**Proteome of human syncytiotrophoblast differentiated from trophoblast stem cells (rows 1–412 of 4951)**

Human trophoblast stem cells were seeded on collagen IV and treated with forskolin for four days, which drives them to fuse into syncytiotrophoblast, the hormone-secreting outer layer of placental villi. These are the control cultures of a study on BAP1, a histone H2A deubiquitinase linked to early-onset preeclampsia.

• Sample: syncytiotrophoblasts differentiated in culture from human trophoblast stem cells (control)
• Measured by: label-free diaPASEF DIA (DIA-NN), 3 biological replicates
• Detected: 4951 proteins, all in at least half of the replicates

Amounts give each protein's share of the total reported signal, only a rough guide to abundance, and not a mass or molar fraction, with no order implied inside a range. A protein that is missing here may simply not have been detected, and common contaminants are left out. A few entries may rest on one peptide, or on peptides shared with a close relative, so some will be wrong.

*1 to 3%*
• CGA, Glycoprotein hormones alpha chain [P01215]
• KRT18/KRT19, Keratin, type I cytoskeletal 18 [P05783]
• KRT8, Keratin, type II cytoskeletal 8 [P05787]
• PDIA3, Protein disulfide-isomerase A3 [P30101]

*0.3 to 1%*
• ACTB/ACTA2/ACTG1/…, Actin, cytoplasmic 1 [P60709]
• ANXA1, Annexin A1 [P04083]
• ANXA5, Annexin A5 [P08758]
• CALR, Calreticulin [P27797]
• CGB3/CGB7/CGB1/…, Choriogonadotropin subunit beta 3 [P0DN86]
• EEF1A1/EEF1A2/EEF1A1P5, Elongation factor 1-alpha 1 [P68104]
• EEF1G, Elongation factor 1-gamma [P26641]
• EEF2/EFTUD2, Elongation factor 2 [P13639]
• ENO1, Alpha-enolase [P06733]
• EZR, Ezrin [P15311]
• GAPDH, Glyceraldehyde-3-phosphate dehydrogenase [P04406]
• H2AC4/H2AZ1/H2AC11/…, Histone H2A type 1-B/E [P04908]
• H4C1, Histone H4 [P62805]
• HSP90AB1/HSP90AB3P, Heat shock protein HSP 90-beta [P08238]
• HSP90B1/HSP90B2P, Endoplasmin [P14625]
• HSPA1A/HSPA1B/HSPA8/…, Heat shock 70 kDa protein 1A [P0DMV8]
• HSPA5, Endoplasmic reticulum chaperone BiP [P11021]
• HSPA8/HSPA2, Heat shock cognate 71 kDa protein [P11142]
• LDHB, L-lactate dehydrogenase B chain [P07195]
• P4HB, Protein disulfide-isomerase [P07237]
• PFN1, Profilin-1 [P07737]
• PKM, Pyruvate kinase PKM [P14618]
• POTEF/ACTB/ACTA2/…, POTE ankyrin domain family member F [A5A3E0]
• PPIA/PPIAL4E/PPIAL4H/…, Peptidyl-prolyl cis-trans isomerase A [P62937]
• PPIB, Peptidyl-prolyl cis-trans isomerase B [P23284]
• PRDX1, Peroxiredoxin-1 [Q06830]
• RAB13/RAB15/RAB8A/…, Ras-related protein Rab-13 [P51153]
• RAN, GTP-binding nuclear protein Ran [P62826]
• RPS18, Small ribosomal subunit protein uS13 [P62269]
• RPS8, Small ribosomal subunit protein eS8 [P62241]
• TKT, Transketolase [P29401]
• UBB/UBC/RPS27A/…, Polyubiquitin-B [P0CG47]
• YWHAQ/YWHAB/SFN/…, 14-3-3 protein theta [P27348]
• YWHAZ, 14-3-3 protein zeta/delta [P63104]

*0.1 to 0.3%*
• ACTN4/ACTN1/ACTN2/…, Alpha-actinin-4 [O43707]
• AHCY, Adenosylhomocysteinase [P23526]
• AHNAK, Neuroblast differentiation-associated protein AHNAK [Q09666]
• AKR1B1, Aldo-keto reductase family 1 member B1 [P15121]
• AKR1B15/AKR1B1, Aldo-keto reductase family 1 member B15 [C9JRZ8]
• ALDOA, Fructose-bisphosphate aldolase A [P04075]
• ANXA2, Annexin A2 [P07355]
• ANXA2P2/ANXA2, Putative annexin A2-like protein [A6NMY6]
• ARF3/ARF1, ADP-ribosylation factor 3 [P61204]
• ARF4/ARF3/ARF1/…, ADP-ribosylation factor 4 [P18085]
• ATP5F1A, ATP synthase F(1) complex subunit alpha, mitochondrial [P25705]
• ATP5F1B, ATP synthase F(1) complex subunit beta, mitochondrial [P06576]
• BSG, Basigin [P35613]
• CALU, Calumenin [O43852]
• CANX, Calnexin [P27824]
• CDC37, Hsp90 co-chaperone Cdc37 [Q16543]
• CFL1/CFL2, Cofilin-1 [P23528]
• CKMT1A, Creatine kinase U-type, mitochondrial [P12532]
• CLIC4, Chloride intracellular channel protein 4 [Q9Y696]
• CTSB, Cathepsin B [P07858]
• CYP11A1, Cholesterol side-chain cleavage enzyme, mitochondrial [P05108]
• DDOST, Dolichyl-diphosphooligosaccharide--protein glycosyltransferase 48 kDa subunit [P39656]
• EEF1B2, Elongation factor 1-beta [P24534]
• EEF1D, Elongation factor 1-delta [P29692]
• EIF4A1/EIF4A2, Eukaryotic initiation factor 4A-I [P60842]
• EIF5A/EIF5A2, Eukaryotic translation initiation factor 5A-1 [P63241]
• FKBP1A, Peptidyl-prolyl cis-trans isomerase FKBP1A [P62942]
• FLNA, Filamin-A [P21333]
• FLNB, Filamin-B [O75369]
• GNAT3/GNAI2/GNAI3/…, Guanine nucleotide-binding protein G(t) subunit alpha-3 [A8MTJ3]
• GOT2, Aspartate aminotransferase, mitochondrial [P00505]
• GSTP1, Glutathione S-transferase P [P09211]
• H1-4/H1-3/H1-2, Histone H1.4 [P10412]
• H1-5, Histone H1.5 [P16401]
• H3C1/H3-3A/H3-4/…, Histone H3.1 [P68431]
• HMOX1, Heme oxygenase 1 [P09601]
• HSD3B1/HSD3B2, 3 beta-hydroxysteroid dehydrogenase/Delta 5-->4-isomerase type 1 [P14060]
• HSP90AA1/HSP90AB1/HSP90AB3P/…, Heat shock protein HSP 90-alpha [P07900]
• HSPA2, Heat shock-related 70 kDa protein 2 [P54652]
• HSPA9, Stress-70 protein, mitochondrial [P38646]
• HSPB1, Heat shock protein beta-1 [P04792]
• HSPD1, 60 kDa heat shock protein, mitochondrial [P10809]
• HSPE1, 10 kDa heat shock protein, mitochondrial [P61604]
• HYOU1, Hypoxia up-regulated protein 1 [Q9Y4L1]
• KRT19, Keratin, type I cytoskeletal 19 [P08727]
• KRT7, Keratin, type II cytoskeletal 7 [P08729]
• LAMP1, Lysosome-associated membrane glycoprotein 1 [P11279]
• LCP1/PLS3/PLS1, Plastin-2 [P13796]
• LDHA, L-lactate dehydrogenase A chain [P00338]
• LRRC59, Leucine-rich repeat-containing protein 59 [Q96AG4]
• MDH2, Malate dehydrogenase, mitochondrial [P40926]
• MYH9, Myosin-9 [P35579]
• MYL12B/MYL12A/MYL9, Myosin regulatory light chain 12B [O14950]
• MYL6, Myosin light polypeptide 6 [P60660]
• MYL6B/MYL6, Myosin light chain 6B [P14649]
• NCL, Nucleolin [P19338]
• NME1/NME2/NME2P1, Nucleoside diphosphate kinase A [P15531]
• NPM1, Nucleophosmin [P06748]
• PABPC1/PABPC3, Polyadenylate-binding protein 1 [P11940]
• PCBP1, Poly(rC)-binding protein 1 [Q15365]
• PDIA4, Protein disulfide-isomerase A4 [P13667]
• PDIA6, Protein disulfide-isomerase A6 [Q15084]
• PEBP1, Phosphatidylethanolamine-binding protein 1 [P30086]
• PGK1, Phosphoglycerate kinase 1 [P00558]
• PRDX2/PRDX1, Peroxiredoxin-2 [P32119]
• PRDX5, Peroxiredoxin-5, mitochondrial [P30044]
• PRDX6, Peroxiredoxin-6 [P30041]
• RAB11A/RAB11B, Ras-related protein Rab-11A [P62491]
• RAB15, Ras-related protein Rab-15 [P59190]
• RAB1A/RAB1B/RAB1C, Ras-related protein Rab-1A [P62820]
• RAB7A, Ras-related protein Rab-7a [P51149]
• RACK1, Small ribosomal subunit protein RACK1 [P63244]
• RAP1B/RAP1A, Ras-related protein Rap-1b [P61224]
• RCN1, Reticulocalbin-1 [Q15293]
• RHOC/RHOA, Rho-related GTP-binding protein RhoC [P08134]
• RPL10A, Large ribosomal subunit protein uL1 [P62906]
• RPL11, Large ribosomal subunit protein uL5 [P62913]
• RPL12, Large ribosomal subunit protein uL11 [P30050]
• RPL13, Large ribosomal subunit protein eL13 [P26373]
• RPL13A/RPL13AP3, Large ribosomal subunit protein uL13 [P40429]
• RPL14, Large ribosomal subunit protein eL14 [P50914]
• RPL15, Large ribosomal subunit protein eL15 [P61313]
• RPL18, Large ribosomal subunit protein eL18 [Q07020]
• RPL19, Large ribosomal subunit protein eL19 [P84098]
• RPL22, Large ribosomal subunit protein eL22 [P35268]
• RPL23A, Large ribosomal subunit protein uL23 [P62750]
• RPL26/RPL26L1, Large ribosomal subunit protein uL24 [P61254]
• RPL27, Large ribosomal subunit protein eL27 [P61353]
• RPL27A, Large ribosomal subunit protein uL15 [P46776]
• RPL3, Large ribosomal subunit protein uL3 [P39023]
• RPL31, Large ribosomal subunit protein eL31 [P62899]
• RPL34, Large ribosomal subunit protein eL34 [P49207]
• RPL35A, Large ribosomal subunit protein eL33 [P18077]
• RPL4, Large ribosomal subunit protein uL4 [P36578]
• RPL6, Large ribosomal subunit protein eL6 [Q02878]
• RPL7, Large ribosomal subunit protein uL30 [P18124]
• RPL7A, Large ribosomal subunit protein eL8 [P62424]
• RPL8, Large ribosomal subunit protein uL2 [P62917]
• RPLP0/RPLP0P6, Large ribosomal subunit protein uL10 [P05388]
• RPN1, Dolichyl-diphosphooligosaccharide--protein glycosyltransferase subunit 1 [P04843]
• RPS13, Small ribosomal subunit protein uS15 [P62277]
• RPS14, Small ribosomal subunit protein uS11 [P62263]
• RPS15A, Small ribosomal subunit protein uS8 [P62244]
• RPS16, Small ribosomal subunit protein uS9 [P62249]
• RPS19, Small ribosomal subunit protein eS19 [P39019]
• RPS2, Small ribosomal subunit protein uS5 [P15880]
• RPS20, Small ribosomal subunit protein uS10 [P60866]
• RPS21, Small ribosomal subunit protein eS21 [P63220]
• RPS25, Small ribosomal subunit protein eS25 [P62851]
• RPS3, Small ribosomal subunit protein uS3 [P23396]
• RPS3A, Small ribosomal subunit protein eS1 [P61247]
• RPS4X/RPS4Y1/RPS4Y2, Small ribosomal subunit protein eS4, X isoform [P62701]
• RPS6, Small ribosomal subunit protein eS6 [P62753]
• RPS7, Small ribosomal subunit protein eS7 [P62081]
• RPS9, Small ribosomal subunit protein uS4 [P46781]
• RPSA/RPSA2, Small ribosomal subunit protein uS2 [P08865]
• S100A11, Protein S100-A11 [P31949]
• S100A6, Protein S100-A6 [P06703]
• S100P, Protein S100-P [P25815]
• SEC61B, Protein transport protein Sec61 subunit beta [P60468]
• SLC25A5/SLC25A6, ADP/ATP translocase 2 [P05141]
• SLC2A1, Solute carrier family 2, facilitated glucose transporter member 1 [P11166]
• SLC2A3/SLC2A14, Solute carrier family 2, facilitated glucose transporter member 3 [P11169]
• SLC3A2, Amino acid transporter heavy chain SLC3A2 [P08195]
• SND1, Staphylococcal nuclease domain-containing protein 1 [Q7KZF4]
• SRSF3, Serine/arginine-rich splicing factor 3 [P84103]
• SRSF4/SRSF5/SRSF6, Serine/arginine-rich splicing factor 4 [Q08170]
• SSR1, Translocon-associated protein subunit alpha [P43307]
• STIP1, Stress-induced-phosphoprotein 1 [P31948]
• SURF4, Surfeit locus protein 4 [O15260]
• TAGLN2, Transgelin-2 [P37802]
• TALDO1, Transaldolase [P37837]
• TFRC, Transferrin receptor protein 1 [P02786]
• TPI1, Triosephosphate isomerase [P60174]
• TPM3/TPM2/TPM1/…, Tropomyosin alpha-3 chain [P06753]
• TPM4, Tropomyosin alpha-4 chain [P67936]
• TPP1, Tripeptidyl-peptidase 1 [O14773]
• TRAP1, Heat shock protein 75 kDa, mitochondrial [Q12931]
• TUBA1B/TUBA1A/TUBA1C, Tubulin alpha-1B chain [P68363]
• TUBA3C/TUBA3D/TUBA1B/…, Tubulin alpha-3C chain [P0DPH7]
• TUBAL3/TUBA3C/TUBA3D/…, Tubulin alpha chain-like 3 [A6NHL2]
• TUBB/TUBB4B/TUBB2A/…, Tubulin beta chain [P07437]
• TUBB8B/TUBB4A/TUBB/…, Tubulin beta 8B [A6NNZ2]
• TUFM, Elongation factor Tu, mitochondrial [P49411]
• VCP, Transitional endoplasmic reticulum ATPase [P55072]

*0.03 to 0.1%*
• ACLY, ATP-citrate synthase [P53396]
• ACTA2/ACTG2/ACTC1/…, Actin, aortic smooth muscle [P62736]
• ACTN1, Alpha-actinin-1 [P12814]
• ADK, Adenosine kinase [P55263]
• AKR1A1, Aldo-keto reductase family 1 member A1 [P14550]
• ANXA3, Annexin A3 [P12429]
• AP2S1, AP-2 complex subunit sigma [P53680]
• APMAP, Adipocyte plasma membrane-associated protein [Q9HDC9]
• ARHGDIA, Rho GDP-dissociation inhibitor 1 [P52565]
• ARID3A, AT-rich interactive domain-containing protein 3A [Q99856]
• ARL6IP5, PRA1 family protein 3 [O75915]
• ATIC, Bifunctional purine biosynthesis protein ATIC [P31939]
• ATP1A1/ATP1A3/ATP1A2/…, Sodium/potassium-transporting ATPase subunit alpha-1 [P05023]
• ATP2B4, Plasma membrane calcium-transporting ATPase 4 [P23634]
• ATP5F1C, ATP synthase F(1) complex subunit gamma, mitochondrial [P36542]
• ATP5ME, ATP synthase F(0) complex subunit e, mitochondrial [P56385]
• ATP5PO, ATP synthase peripheral stalk subunit OSCP, mitochondrial [P48047]
• BCAP31, B-cell receptor-associated protein 31 [P51572]
• CAP1, Adenylyl cyclase-associated protein 1 [Q01518]
• CAP2/CAP1, Adenylyl cyclase-associated protein 2 [P40123]
• CAPZB, F-actin-capping protein subunit beta [P47756]
• CCT2, T-complex protein 1 subunit beta [P78371]
• CCT3, T-complex protein 1 subunit gamma [P49368]
• CCT4, T-complex protein 1 subunit delta [P50991]
• CCT5, T-complex protein 1 subunit epsilon [P48643]
• CCT6A/CCT6B, T-complex protein 1 subunit zeta [P40227]
• CCT7, T-complex protein 1 subunit eta [Q99832]
• CCT8, T-complex protein 1 subunit theta [P50990]
• CD63, CD63 antigen [P08962]
• CDC42, Cell division control protein 42 homolog [P60953]
• CKB, Creatine kinase B-type [P12277]
• CLIC1, Chloride intracellular channel protein 1 [O00299]
• CLIC3, Chloride intracellular channel protein 3 [O95833]
• CLTC, Clathrin heavy chain 1 [Q00610]
• COPA, Coatomer subunit alpha [P53621]
• COPB2, Coatomer subunit beta' [P35606]
• COPG1, Coatomer subunit gamma-1 [Q9Y678]
• COTL1, Coactosin-like protein [Q14019]
• COX4I1, Cytochrome c oxidase subunit 4 isoform 1, mitochondrial [P13073]
• CS, Citrate synthase, mitochondrial [O75390]
• CSE1L, Exportin-2 [P55060]
• CTNNA1, Catenin alpha-1 [P35221]
• CTNNA2/CTNNA1, Catenin alpha-2 [P26232]
• CTSD, Cathepsin D [P07339]
• CYB5R1, NADH-cytochrome b5 reductase 1 [Q9UHQ9]
• DAB2, Disabled homolog 2 [P98082]
• DAD1, Dolichyl-diphosphooligosaccharide--protein glycosyltransferase subunit DAD1 [P61803]
• DDX39A/DDX39B, ATP-dependent RNA helicase DDX39A [O00148]
• DDX5/DDX17, Probable ATP-dependent RNA helicase DDX5 [P17844]
• DHCR7, 7-dehydrocholesterol reductase [Q9UBM7]
• DNAJC3, DnaJ homolog subfamily C member 3 [Q13217]
• DSTN, Destrin [P60981]
• EHD1, EH domain-containing protein 1 [Q9H4M9]
• EIF2S1, Eukaryotic translation initiation factor 2 subunit 1 [P05198]
• EIF2S3/EIF2S3B, Eukaryotic translation initiation factor 2 subunit 3 [P41091]
• EIF3A, Eukaryotic translation initiation factor 3 subunit A [Q14152]
• EIF3B, Eukaryotic translation initiation factor 3 subunit B [P55884]
• EIF3E, Eukaryotic translation initiation factor 3 subunit E [P60228]
• EIF4A3/EIF4A1/EIF4A2, Eukaryotic initiation factor 4A-III [P38919]
• EIF4G1, Eukaryotic translation initiation factor 4 gamma 1 [Q04637]
• EPPK1/PLEC, Epiplakin [P58107]
• EPRS1, Bifunctional glutamate/proline--tRNA ligase [P07814]
• ERP29, Endoplasmic reticulum resident protein 29 [P30040]
• ERP44, Endoplasmic reticulum resident protein 44 [Q9BS26]
• F11R, Junctional adhesion molecule A [Q9Y624]
• FASN, Fatty acid synthase [P49327]
• FAU, Ubiquitin-like FUBI-ribosomal protein eS30 fusion protein [P62861]
• FDX1, Adrenodoxin, mitochondrial [P10109]
• FKBP4, Peptidyl-prolyl cis-trans isomerase FKBP4 [Q02790]
• FSCN1, Fascin [Q16658]
• FUS/TAF15, RNA-binding protein FUS [P35637]
• G6PD, Glucose-6-phosphate 1-dehydrogenase [P11413]
• GALNT2, Polypeptide N-acetylgalactosaminyltransferase 2 [Q10471]
• GANAB, Neutral alpha-glucosidase AB [Q14697]
• GDF15, Growth/differentiation factor 15 [Q99988]
• GDI1/GDI2, Rab GDP dissociation inhibitor alpha [P31150]
• GNB3/GNB1/GNB2/…, Guanine nucleotide-binding protein G(I)/G(S)/G(T) subunit beta-3 [P16520]
• GPI, Glucose-6-phosphate isomerase [P06744]
• H2BC12/H2BC12L/H2BC5/…, Histone H2B type 1-K [O60814]
• HMGB1/HMGB1P1, High mobility group protein B1 [P09429]
• HNRNPA1/HNRNPA1L2/HNRNPA1L3, Heterogeneous nuclear ribonucleoprotein A1 [P09651]
• HNRNPA2B1, Heterogeneous nuclear ribonucleoproteins A2/B1 [P22626]
• HNRNPA3, Heterogeneous nuclear ribonucleoprotein A3 [P51991]
• HNRNPD, Heterogeneous nuclear ribonucleoprotein D0 [Q14103]
• HNRNPH1, Heterogeneous nuclear ribonucleoprotein H [P31943]
• HNRNPK, Heterogeneous nuclear ribonucleoprotein K [P61978]
• HNRNPM, Heterogeneous nuclear ribonucleoprotein M [P52272]
• HNRNPR/SYNCRIP, Heterogeneous nuclear ribonucleoprotein R [O43390]
• HNRNPU, Heterogeneous nuclear ribonucleoprotein U [Q00839]
• HSD11B2, 11-beta-hydroxysteroid dehydrogenase type 2 [P80365]
• HSPA1L/HSPA2, Heat shock 70 kDa protein 1-like [P34931]
• HSPA4, Heat shock 70 kDa protein 4 [P34932]
• HSPH1, Heat shock protein 105 kDa [Q92598]
• IDH1/IDH2, Isocitrate dehydrogenase [NADP] cytoplasmic [O75874]
• ILF3, Interleukin enhancer-binding factor 3 [Q12906]
• IMPDH2, Inosine-5'-monophosphate dehydrogenase 2 [P12268]
• INS/INS-IGF2, Insulin [P01308]
• IQGAP1/IQGAP2/IQGAP3, Ras GTPase-activating-like protein IQGAP1 [P46940]
• ITGB1, Integrin beta-1 [P05556]
• JUP, Junction plakoglobin [P14923]
• KARS1, Lysine--tRNA ligase [Q15046]
• KPNB1, Importin subunit beta-1 [Q14974]
• LGALS1, Galectin-1 [P09382]
• LGALS3, Galectin-3 [P17931]
• LIN28B, Protein lin-28 homolog B [Q6ZN17]
• LMAN2, Vesicular integral-membrane protein VIP36 [Q12907]
• LMNA, Prelamin-A/C [P02545]
• LRPPRC, Leucine-rich PPR motif-containing protein, mitochondrial [P42704]
• MANF, Mesencephalic astrocyte-derived neurotrophic factor [P55145]
• MDH1, Malate dehydrogenase, cytoplasmic [P40925]
• MFNG/HSD11B2, Beta-1,3-N-acetylglucosaminyltransferase manic fringe [O00587]
• MIF, Macrophage migration inhibitory factor [P14174]
• MT-CO2, Cytochrome c oxidase subunit 2 [P00403]
• MVP, Major vault protein [Q14764]
• MYDGF, Myeloid-derived growth factor [Q969H8]
• NLRP2, NACHT, LRR and PYD domains-containing protein 2 [Q9NX02]
• NLRP7/NLRP2, NACHT, LRR and PYD domains-containing protein 7 [Q8WX94]
• NME2/NME2P1, Nucleoside diphosphate kinase B [P22392]
• OTUB1, Ubiquitin thioesterase OTUB1 [Q96FW1]
• PA2G4, Proliferation-associated protein 2G4 [Q9UQ80]
• PARK7, Parkinson disease protein 7 [Q99497]
• PCBP3/PCBP2, Poly(rC)-binding protein 3 [P57721]
• PCNA, Proliferating cell nuclear antigen [P12004]
• PDLIM1, PDZ and LIM domain protein 1 [O00151]
• PFKP, ATP-dependent 6-phosphofructokinase, platelet type [Q01813]
• PGAM2/PGAM1, Phosphoglycerate mutase 2 [P15259]
• PGRMC2, Membrane-associated progesterone receptor component 2 [O15173]
• PHB1, Prohibitin 1 [P35232]
• PHB2, Prohibitin-2 [Q99623]
• PHOSPHO1, Phosphoethanolamine/phosphocholine phosphatase [Q8TCT1]
• PLD3, 5'-3' exonuclease PLD3 [Q8IV08]
• POR, NADPH--cytochrome P450 reductase [P16435]
• PPP2R1A, Serine/threonine-protein phosphatase 2A 65 kDa regulatory subunit A alpha isoform [P30153]
• PRKCSH, Glucosidase 2 subunit beta [P14314]
• PSAP, Prosaposin [P07602]
• PSMA1, Proteasome subunit alpha type-1 [P25786]
• PSMA4, Proteasome subunit alpha type-4 [P25789]
• PSMA6, Proteasome subunit alpha type-6 [P60900]
• PSMA7, Proteasome subunit alpha type-7 [O14818]
• PSMB1, Proteasome subunit beta type-1 [P20618]
• PSMB6, Proteasome subunit beta type-6 [P28072]
• PSMB7, Proteasome subunit beta type-7 [Q99436]
• PSMC1, 26S proteasome regulatory subunit 4 [P62191]
• PTBP3/PTBP1, Polypyrimidine tract-binding protein 3 [O95758]
• PTGES3, Prostaglandin E synthase 3 [Q15185]
• QPRT, Nicotinate-nucleotide pyrophosphorylase [carboxylating] [Q15274]
• RAB25/RAB11A/RAB11B, Ras-related protein Rab-25 [P57735]
• RAB2A/RAB2B, Ras-related protein Rab-2A [P61019]
• RAB5A/RAB5C/RAB5B, Ras-related protein Rab-5A [P20339]
• RAB6A/RAB6B, Ras-related protein Rab-6A [P20340]
• RAC2/RAC3/RAC1, Ras-related C3 botulinum toxin substrate 2 [P15153]
• RAD23B, UV excision repair protein RAD23 homolog B [P54727]
• RARS1, Arginine--tRNA ligase, cytoplasmic [P54136]
• RBBP4/RBBP7, Histone-binding protein RBBP4 [Q09028]
• RDX, Radixin [P35241]
• REEP5, Receptor expression-enhancing protein 5 [Q00765]
• RHOA, Transforming protein RhoA [P61586]
• RPL10, Large ribosomal subunit protein uL16 [P27635]
• RPL17, Large ribosomal subunit protein uL22 [P18621]
• RPL18A, Large ribosomal subunit protein eL20 [Q02543]
• RPL21, Large ribosomal subunit protein eL21 [P46778]
• RPL24, Large ribosomal subunit protein eL24 [P83731]
• RPL28, Large ribosomal subunit protein eL28 [P46779]
• RPL29, Large ribosomal subunit protein eL29 [P47914]
• RPL30, Large ribosomal subunit protein eL30 [P62888]
• RPL35, Large ribosomal subunit protein uL29 [P42766]
• RPL36, Large ribosomal subunit protein eL36 [Q9Y3U8]
• RPL36A/RPL36AL, Large ribosomal subunit protein eL42 [P83881]
• RPL5, Large ribosomal subunit protein uL18 [P46777]
• RPL9, Large ribosomal subunit protein uL6 [P32969]
• RPN2, Dolichyl-diphosphooligosaccharide--protein glycosyltransferase subunit 2 [P04844]
• RPS10/RPS10P5, Small ribosomal subunit protein eS10 [P46783]
• RPS11, Small ribosomal subunit protein uS17 [P62280]
• RPS12, Small ribosomal subunit protein eS12 [P25398]
• RPS26/RPS26P11, Small ribosomal subunit protein eS26 [P62854]
• RPS27/RPS27L, Small ribosomal subunit protein eS27 [P42677]
• RPS28, Small ribosomal subunit protein eS28 [P62857]
• RPS29, Small ribosomal subunit protein uS14 [P62273]
• RPS5, Small ribosomal subunit protein uS7 [P46782]
• RRBP1, Ribosome-binding protein 1 [Q9P2E9]
• SAR1A/SAR1B, Small COPII coat GTPase SAR1A [Q9NR31]
• SDC1, Syndecan-1 [P18827]
• SEC11A, Signal peptidase complex catalytic subunit SEC11A [P67812]
• SEC22B, Vesicle-trafficking protein SEC22b [O75396]
• SEC31A, Protein transport protein Sec31A [O94979]
• SEC61A1/SEC61A2, Protein transport protein Sec61 subunit alpha isoform 1 [P61619]
• SERPINB9, Serpin B9 [P50453]
• SETSIP/SET, Protein SETSIP [P0DME0]
• SFN, 14-3-3 protein sigma [P31947]
• SFPQ/NONO, Splicing factor, proline- and glutamine-rich [P23246]
• SFXN1, Sideroflexin-1 [Q9H9B4]
• SLC25A4/SLC25A6, ADP/ATP translocase 1 [P12235]
• SLC7A5/SLC7A6/SLC7A7, Large neutral amino acids transporter small subunit 1 [Q01650]
• SLIRP, SRA stem-loop-interacting RNA-binding protein, mitochondrial [Q9GZT3]
• SNRPD2, Small nuclear ribonucleoprotein Sm D2 [P62316]
• SPCS2, Signal peptidase complex subunit 2 [Q15005]
• SPCS3, Signal peptidase complex subunit 3 [P61009]
• SRSF1, Serine/arginine-rich splicing factor 1 [Q07955]
• SRSF2/SRSF8, Serine/arginine-rich splicing factor 2 [Q01130]
• SSR4, Translocon-associated protein subunit delta [P51571]
• ST13/ST13P4/ST13P5, Hsc70-interacting protein [P50502]
• STS, Steryl-sulfatase [P08842]
• STT3A/STT3B, Dolichyl-diphosphooligosaccharide--protein glycosyltransferase subunit STT3A [P46977]
• TCP1, T-complex protein 1 subunit alpha [P17987]
• TFG, Protein TFG [Q92734]
• TGM2, Protein-glutamine gamma-glutamyltransferase 2 [P21980]
• TIMP3, Metalloproteinase inhibitor 3 [P35625]
• TMED10, Transmembrane emp24 domain-containing protein 10 [P49755]
• TMED9, Transmembrane emp24 domain-containing protein 9 [Q9BVK6]
• TPD52L2, Tumor protein D54 [O43399]
• TPT1, Translationally-controlled tumor protein [P13693]
• TUBB3/TUBB6, Tubulin beta-3 chain [Q13509]
• TUBB4A/TUBB4B, Tubulin beta-4A chain [P04350]
• TUT4, Terminal uridylyltransferase 4 [Q5TAX3]
• UBA1, Ubiquitin-like modifier-activating enzyme 1 [P22314]
• UBE2D3/UBE2D2, Ubiquitin-conjugating enzyme E2 D3 [P61077]
• UBE2N/UBE2NL, Ubiquitin-conjugating enzyme E2 N [P61088]
• UBE2V1/UBE2V2, Ubiquitin-conjugating enzyme E2 variant 1 [Q13404]
• UGP2, UTP--glucose-1-phosphate uridylyltransferase [Q16851]
• VAT1, Synaptic vesicle membrane protein VAT-1 homolog [Q99536]
• VDAC1, Non-selective voltage-gated ion channel VDAC1 [P21796]
• VDAC2, Non-selective voltage-gated ion channel VDAC2 [P45880]
• WDR1, WD repeat-containing protein 1 [O75083]
• XRCC5, X-ray repair cross-complementing protein 5 [P13010]
• XRCC6, X-ray repair cross-complementing protein 6 [P12956]
• YWHAB/YWHAG, 14-3-3 protein beta/alpha [P31946]
• YWHAE, 14-3-3 protein epsilon [P62258]
• YWHAG, 14-3-3 protein gamma [P61981]
• YWHAH, 14-3-3 protein eta [Q04917]

Both subunits of human chorionic gonadotropin, the glycoprotein hormone alpha chain and the beta chain, rank among the most abundant proteins, a hallmark of syncytiotrophoblast. The secretory chaperones PDIA3, calreticulin and BiP are also near the top, in keeping with heavy hormone output. The three replicates are cultures from one cell line, so all derive from a single embryo.